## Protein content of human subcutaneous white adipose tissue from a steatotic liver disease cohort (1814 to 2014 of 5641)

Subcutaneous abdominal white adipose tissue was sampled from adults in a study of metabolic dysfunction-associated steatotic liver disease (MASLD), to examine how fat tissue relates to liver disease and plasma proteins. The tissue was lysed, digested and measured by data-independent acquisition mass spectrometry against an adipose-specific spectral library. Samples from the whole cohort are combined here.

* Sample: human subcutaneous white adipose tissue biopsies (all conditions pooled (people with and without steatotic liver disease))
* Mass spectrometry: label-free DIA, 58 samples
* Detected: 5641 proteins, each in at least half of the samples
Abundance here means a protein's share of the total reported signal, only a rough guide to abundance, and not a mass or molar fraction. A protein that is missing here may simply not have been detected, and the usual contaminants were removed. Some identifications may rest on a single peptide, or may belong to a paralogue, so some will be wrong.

* EIF4A2 – Eukaryotic initiation factor 4A-II [Q14240]: 27 ppm
* APOL2 – Apolipoprotein L2 [Q9BQE5]: 27 ppm
* PDCD5 – Programmed cell death protein 5 [O14737]: 27 ppm
* RAB13 – Ras-related protein Rab-13 [P51153]: 27 ppm, detected in 57 of 58
* PEF1 – Peflin [Q9UBV8]: 27 ppm
* COBLL1 – Cordon-bleu protein-like 1 [Q53SF7]: 27 ppm
* SH3GLB2 – Endophilin-B2 [Q9NR46]: 27 ppm
* HEPACAM – Hepatic and glial cell adhesion molecule [Q14CZ8]: 27 ppm
* MYH11 – Myosin-11 [P35749]: 27 ppm
* UBXN4 – UBX domain-containing protein 4 [Q92575]: 27 ppm
* STIM1 – Stromal interaction molecule 1 [Q13586]: 27 ppm
* SPCS3 – Signal peptidase complex subunit 3 [P61009]: 27 ppm
* NDUFA7 – NADH dehydrogenase [ubiquinone] 1 alpha subcomplex subunit 7 [O95182]: 27 ppm
* SLIRP – SRA stem-loop-interacting RNA-binding protein, mitochondrial [Q9GZT3]: 27 ppm, detected in 57 of 58
* UBAC1 – Ubiquitin-associated domain-containing protein 1 [Q9BSL1]: 27 ppm
* RPE – Ribulose-phosphate 3-epimerase [Q96AT9]: 27 ppm
* EMC2 – ER membrane protein complex subunit 2 [Q15006]: 27 ppm
* ANP32E – Acidic leucine-rich nuclear phosphoprotein 32 family member E [Q9BTT0]: 27 ppm, detected in 57 of 58
* PSMB9 – Proteasome subunit beta type-9 [P28065]: 27 ppm
* ACTB – Actin, cytoplasmic 1 [P60709]: 27 ppm
* EIF4E – Eukaryotic translation initiation factor 4E [P06730]: 27 ppm
* TMED4 – Transmembrane emp24 domain-containing protein 4 [Q7Z7H5]: 27 ppm
* OSBP – Oxysterol-binding protein 1 [P22059]: 27 ppm
* DUT – Deoxyuridine 5'-triphosphate nucleotidohydrolase, mitochondrial [P33316]: 27 ppm
* EIF1 – Eukaryotic translation initiation factor 1 [P41567]: 27 ppm
* TSNAX – Translin-associated protein X [Q99598]: 27 ppm
* CSNK2B – Casein kinase II subunit beta [P67870]: 27 ppm
* BORCS5 – BLOC-1-related complex subunit 5 [Q969J3]: 27 ppm
* COMMD1 – COMM domain-containing protein 1 [Q8N668]: 26 ppm
* LPA – Apolipoprotein(a) [P08519]: 26 ppm, detected in 57 of 58
* EPB41L1 – Band 4.1-like protein 1 [Q9H4G0]: 26 ppm
* TSFM – Elongation factor Ts, mitochondrial [P43897]: 26 ppm, detected in 57 of 58
* PPIL3 – Peptidyl-prolyl cis-trans isomerase-like 3 [Q9H2H8]: 26 ppm
* NENF – Neudesin [Q9UMX5]: 26 ppm, detected in 57 of 58
* TNS2 – Tensin-2 [Q63HR2]: 26 ppm
* GSPT1 – Eukaryotic peptide chain release factor GTP-binding subunit ERF3A [P15170]: 26 ppm
* TMEM126A – Transmembrane protein 126A [Q9H061]: 26 ppm, detected in 57 of 58
* FITM2 – Acyl-coenzyme A diphosphatase FITM2 [Q8N6M3]: 26 ppm, detected in 52 of 58
* OPTN – Optineurin [Q96CV9]: 26 ppm
* DTYMK – Thymidylate kinase [P23919]: 26 ppm
* MMRN1 – Multimerin-1 [Q13201]: 26 ppm
* IGLV5-45 – Immunoglobulin lambda variable 5-45 [A0A087WSX0]: 26 ppm, detected in 55 of 58
* ALOX5AP – Arachidonate 5-lipoxygenase-activating protein [P20292]: 26 ppm, detected in 54 of 58
* GAA – Lysosomal alpha-glucosidase [P10253]: 26 ppm
* HNRNPH2 – Heterogeneous nuclear ribonucleoprotein H2 [P55795]: 26 ppm
* COPB1 – Coatomer subunit beta [P53618]: 26 ppm
* IGKV1-8 – Immunoglobulin kappa variable 1-8 [A0A0C4DH67]: 26 ppm, detected in 57 of 58
* YARS1 – Tyrosine--tRNA ligase, cytoplasmic [P54577]: 26 ppm
* G3BP2 – Ras GTPase-activating protein-binding protein 2 [Q9UN86]: 26 ppm
* LAMTOR5 – Ragulator complex protein LAMTOR5 [O43504]: 26 ppm
* STAT3 – Signal transducer and activator of transcription 3 [P40763]: 26 ppm
* ASPSCR1 – Tether containing UBX domain for GLUT4 [Q9BZE9]: 26 ppm
* C1orf198 – Uncharacterized protein C1orf198 [Q9H425]: 26 ppm
* DNAJA1 – DnaJ homolog subfamily A member 1 [P31689]: 26 ppm
* MANF – Mesencephalic astrocyte-derived neurotrophic factor [P55145]: 26 ppm
* SNAPIN – SNARE-associated protein Snapin [O95295]: 26 ppm
* F10 – Coagulation factor X [P00742]: 26 ppm
* RPS27 – Small ribosomal subunit protein eS27 [P42677]: 26 ppm, detected in 56 of 58
* HNRNPA3 – Heterogeneous nuclear ribonucleoprotein A3 [P51991]: 26 ppm
* PPIL1 – Peptidyl-prolyl cis-trans isomerase-like 1 [Q9Y3C6]: 26 ppm
* TOMM22 – Mitochondrial import receptor subunit TOM22 homolog [Q9NS69]: 26 ppm
* COX7B – Cytochrome c oxidase subunit 7B, mitochondrial [P24311]: 26 ppm, detected in 56 of 58
* FBL – rRNA 2'-O-methyltransferase fibrillarin [P22087]: 26 ppm
* CMC1 – COX assembly mitochondrial protein homolog [Q7Z7K0]: 25 ppm, detected in 42 of 58
* CCDC22 – Coiled-coil domain-containing protein 22 [O60826]: 25 ppm
* TANGO2 – Transport and Golgi organization protein 2 homolog [Q6ICL3]: 25 ppm
* SLC27A1 – Long-chain fatty acid transport protein 1 [Q6PCB7]: 25 ppm
* IGKV1-5 – Immunoglobulin kappa variable 1-5 [P01602]: 25 ppm, detected in 57 of 58
* IPO7 – Importin-7 [O95373]: 25 ppm
* IDH3G – Isocitrate dehydrogenase [NAD] subunit gamma, mitochondrial [P51553]: 25 ppm, detected in 57 of 58
* SEC11A – Signal peptidase complex catalytic subunit SEC11A [P67812]: 25 ppm
* BTD – Biotinidase [P43251]: 25 ppm
* EIF2S2 – Eukaryotic translation initiation factor 2 subunit 2 [P20042]: 25 ppm
* GPS1 – COP9 signalosome complex subunit 1 [Q13098]: 25 ppm
* GMPPB – Mannose-1-phosphate guanylyltransferase catalytic subunit beta [Q9Y5P6]: 25 ppm
* SFXN1 – Sideroflexin-1 [Q9H9B4]: 25 ppm
* TIMM13 – Mitochondrial import inner membrane translocase subunit Tim13 [Q9Y5L4]: 25 ppm
* SUSD2 – Sushi domain-containing protein 2 [Q9UGT4]: 25 ppm
* BPNT1 – 3'(2'),5'-bisphosphate nucleotidase 1 [O95861]: 25 ppm
* WNK1 – Serine/threonine-protein kinase WNK1 [Q9H4A3]: 25 ppm
* TFRC – Transferrin receptor protein 1 [P02786]: 25 ppm
* EIF3D – Eukaryotic translation initiation factor 3 subunit D [O15371]: 25 ppm
* RAB8A – Ras-related protein Rab-8A [P61006]: 25 ppm
* PPM1B – Protein phosphatase 1B [O75688]: 25 ppm
* RBM8A – RNA-binding protein 8A [Q9Y5S9]: 25 ppm, detected in 57 of 58
* TOR1AIP1 – Torsin-1A-interacting protein 1 [Q5JTV8]: 25 ppm
* PTGR1 – Prostaglandin reductase 1 [Q14914]: 25 ppm
* NDUFB8 – NADH dehydrogenase [ubiquinone] 1 beta subcomplex subunit 8, mitochondrial [O95169]: 25 ppm, detected in 50 of 58
* MFGE8 – Lactadherin [Q08431]: 25 ppm
* PPP1CB – Serine/threonine-protein phosphatase PP1-beta catalytic subunit [P62140]: 25 ppm
* PTGR2 – Prostaglandin reductase 2 [Q8N8N7]: 25 ppm
* TRIM25 – E3 ubiquitin/ISG15 ligase TRIM25 [Q14258]: 25 ppm
* ALYREF – THO complex subunit 4 [Q86V81]: 25 ppm
* CLINT1 – Clathrin interactor 1 [Q14677]: 25 ppm
* NPLOC4 – Nuclear protein localization protein 4 homolog [Q8TAT6]: 25 ppm
* CSE1L – Exportin-2 [P55060]: 25 ppm
* GSTT1 – Glutathione S-transferase theta-1 [P30711]: 25 ppm, detected in 50 of 58
* CAPN7 – Calpain-7 [Q9Y6W3]: 25 ppm, detected in 39 of 58
* TARDBP – TAR DNA-binding protein 43 [Q13148]: 25 ppm
* HTRA2 – Serine protease HTRA2, mitochondrial [O43464]: 25 ppm
* USP15 – Ubiquitin carboxyl-terminal hydrolase 15 [Q9Y4E8]: 25 ppm
* LAIR1 – Leukocyte-associated immunoglobulin-like receptor 1 [Q6GTX8]: 25 ppm
* SERPINA5 – Plasma serine protease inhibitor [P05154]: 25 ppm
* MATN2 – Matrilin-2 [O00339]: 25 ppm
* GRPEL1 – GrpE protein homolog 1, mitochondrial [Q9HAV7]: 25 ppm
* NASP – Nuclear autoantigenic sperm protein [P49321]: 25 ppm
* LONP1 – Lon protease homolog, mitochondrial [P36776]: 25 ppm
* NEK7 – Serine/threonine-protein kinase Nek7 [Q8TDX7]: 25 ppm
* TUBG1 – Tubulin gamma-1 chain [P23258]: 25 ppm
* TOM1L2 – TOM1-like protein 2 [Q6ZVM7]: 25 ppm
* IGFBP5 – Insulin-like growth factor-binding protein 5 [P24593]: 25 ppm
* SYAP1 – Synapse-associated protein 1 [Q96A49]: 25 ppm
* IGHD – Immunoglobulin heavy constant delta [P01880]: 25 ppm, detected in 55 of 58
* CHD8 – Chromodomain-helicase-DNA-binding protein 8 [Q9HCK8]: 25 ppm, detected in 36 of 58
* AP2A2 – AP-2 complex subunit alpha-2 [O94973]: 24 ppm
* SNAP29 – Synaptosomal-associated protein 29 [O95721]: 24 ppm
* HMOX1 – Heme oxygenase 1 [P09601]: 24 ppm
* TKFC – Triokinase/FMN cyclase [Q3LXA3]: 24 ppm
* FN3KRP – Ketosamine-3-kinase [Q9HA64]: 24 ppm
* TIMP3 – Metalloproteinase inhibitor 3 [P35625]: 24 ppm, detected in 56 of 58
* GPT – Alanine aminotransferase 1 [P24298]: 24 ppm, detected in 57 of 58
* DPM3 – Dolichol-phosphate mannosyltransferase subunit 3 [Q9P2X0]: 24 ppm
* TRAPPC3 – Trafficking protein particle complex subunit 3 [O43617]: 24 ppm, detected in 57 of 58
* SGCG – Gamma-sarcoglycan [Q13326]: 24 ppm
* AHCYL1 – S-adenosylhomocysteine hydrolase-like protein 1 [O43865]: 24 ppm
* SRGN – Serglycin [P10124]: 24 ppm, detected in 56 of 58
* SRC – Proto-oncogene tyrosine-protein kinase Src [P12931]: 24 ppm
* SRRM2 – Serine/arginine repetitive matrix protein 2 [Q9UQ35]: 24 ppm
* TPR – Nucleoprotein TPR [P12270]: 24 ppm
* GNA13 – Guanine nucleotide-binding protein subunit alpha-13 [Q14344]: 24 ppm
* TTC1 – Tetratricopeptide repeat protein 1 [Q99614]: 24 ppm
* PPIF – Peptidyl-prolyl cis-trans isomerase F, mitochondrial [P30405]: 24 ppm
* MCEE – Methylmalonyl-CoA epimerase, mitochondrial [Q96PE7]: 24 ppm, detected in 55 of 58
* YAP1 – Transcriptional coactivator YAP1 [P46937]: 24 ppm
* LCN2 – Neutrophil gelatinase-associated lipocalin [P80188]: 24 ppm
* HBZ – Hemoglobin subunit zeta [P02008]: 24 ppm, detected in 45 of 58
* PCYT2 – Ethanolamine-phosphate cytidylyltransferase [Q99447]: 24 ppm
* PARP1 – Poly [ADP-ribose] polymerase 1 [P09874]: 24 ppm
* DSC2 – Desmocollin-2 [Q02487]: 24 ppm, detected in 35 of 58
* DERA – Deoxyribose-phosphate aldolase [Q9Y315]: 24 ppm
* DNM1L – Dynamin-1-like protein [O00429]: 24 ppm
* KLC2 – Kinesin light chain 2 [Q9H0B6]: 24 ppm
* TES – Testin [Q9UGI8]: 24 ppm
* EPN1 – Epsin-1 [Q9Y6I3]: 24 ppm
* DMD – Dystrophin [P11532]: 24 ppm
* HK2 – Hexokinase-2 [P52789]: 24 ppm
* DEFA1/DEFA3 – Neutrophil defensin 1 [P59665]: 24 ppm, detected in 34 of 58
* ARL3 – ADP-ribosylation factor-like protein 3 [P36405]: 24 ppm
* ACACA – Acetyl-CoA carboxylase 1 [Q13085]: 24 ppm
* PLXNB2 – Plexin-B2 [O15031]: 24 ppm
* SPCS2 – Signal peptidase complex subunit 2 [Q15005]: 24 ppm, detected in 56 of 58
* UBXN6 – UBX domain-containing protein 6 [Q9BZV1]: 24 ppm
* CD46 – Membrane cofactor protein [P15529]: 24 ppm, detected in 57 of 58
* CPSF6 – Cleavage and polyadenylation specificity factor subunit 6 [Q16630]: 24 ppm
* EPS8 – Epidermal growth factor receptor kinase substrate 8 [Q12929]: 24 ppm
* TGFB1I1 – Transforming growth factor beta-1-induced transcript 1 protein [O43294]: 24 ppm
* SNRPD1 – Small nuclear ribonucleoprotein Sm D1 [P62314]: 24 ppm
* CUL3 – Cullin-3 [Q13618]: 24 ppm
* C11orf68 – UPF0696 protein C11orf68 [Q9H3H3]: 24 ppm
* COPS5 – COP9 signalosome complex subunit 5 [Q92905]: 24 ppm
* PTK2 – Focal adhesion kinase 1 [Q05397]: 23 ppm
* GALK1 – Galactokinase [P51570]: 23 ppm
* PCYT1A – Choline-phosphate cytidylyltransferase A [P49585]: 23 ppm
* NTM – Neurotrimin [Q9P121]: 23 ppm
* FKBP4 – Peptidyl-prolyl cis-trans isomerase FKBP4 [Q02790]: 23 ppm
* HS1BP3 – HCLS1-binding protein 3 [Q53T59]: 23 ppm
* STAM – Signal transducing adapter molecule 1 [Q92783]: 23 ppm
* FCN3 – Ficolin-3 [O75636]: 23 ppm
* WASH3P/WASH2P – Putative WAS protein family homolog 3 [C4AMC7]: 23 ppm
* PDHX – Pyruvate dehydrogenase protein X component, mitochondrial [O00330]: 23 ppm
* CREB1 – Cyclic AMP-responsive element-binding protein 1 [P16220]: 23 ppm
* DDX19A – ATP-dependent RNA helicase DDX19A [Q9NUU7]: 23 ppm
* RBMS1 – RNA-binding motif, single-stranded-interacting protein 1 [P29558]: 23 ppm, detected in 56 of 58
* NCSTN – Nicastrin [Q92542]: 23 ppm
* FXR2 – RNA-binding protein FXR2 [P51116]: 23 ppm
* KRAS – GTPase KRas [P01116]: 23 ppm
* RHEB – GTP-binding protein Rheb [Q15382]: 23 ppm
* SH3BGRL2 – SH3 domain-binding glutamic acid-rich-like protein 2 [Q9UJC5]: 23 ppm
* CD93 – Complement component C1q receptor [Q9NPY3]: 23 ppm
* ATP6V1F – V-type proton ATPase subunit F [Q16864]: 23 ppm
* DBN1 – Drebrin [Q16643]: 23 ppm
* SH3D19 – SH3 domain-containing protein 19 [Q5HYK7]: 23 ppm
* LSS – Lanosterol synthase [P48449]: 23 ppm
* TRIP6 – Thyroid receptor-interacting protein 6 [Q15654]: 23 ppm
* LRRFIP2 – Leucine-rich repeat flightless-interacting protein 2 [Q9Y608]: 23 ppm
* SCFD1 – Sec1 family domain-containing protein 1 [Q8WVM8]: 23 ppm
* ATP6V0D1 – V-type proton ATPase subunit d 1 [P61421]: 23 ppm
* CPVL – Probable serine carboxypeptidase CPVL [Q9H3G5]: 23 ppm
* FDPS – Farnesyl pyrophosphate synthase [P14324]: 23 ppm
* KANK3 – KN motif and ankyrin repeat domain-containing protein 3 [Q6NY19]: 23 ppm, detected in 57 of 58
* ATAD3A – ATPase family AAA domain-containing protein 3A [Q9NVI7]: 23 ppm
* ATP12A – Potassium-transporting ATPase alpha chain 2 [P54707]: 23 ppm, detected in 50 of 58
* NUBP1 – Cytosolic Fe-S cluster assembly factor NUBP1 [P53384]: 23 ppm
* SUMO2 – Small ubiquitin-related modifier 2 [P61956]: 23 ppm
* PMVK – Phosphomevalonate kinase [Q15126]: 23 ppm
* HACD2 – Very-long-chain (3R)-3-hydroxyacyl-CoA dehydratase 2 [Q6Y1H2]: 23 ppm, detected in 53 of 58
* DBT – Lipoamide acyltransferase component of branched-chain alpha-keto acid dehydrogenase complex, mitochondrial [P11182]: 23 ppm
* FERMT3 – Fermitin family homolog 3 [Q86UX7]: 23 ppm
* ACADL – Long-chain specific acyl-CoA dehydrogenase, mitochondrial [P28330]: 23 ppm, detected in 53 of 58
* QARS1 – Glutamine--tRNA ligase [P47897]: 23 ppm
* LBP – Lipopolysaccharide-binding protein [P18428]: 23 ppm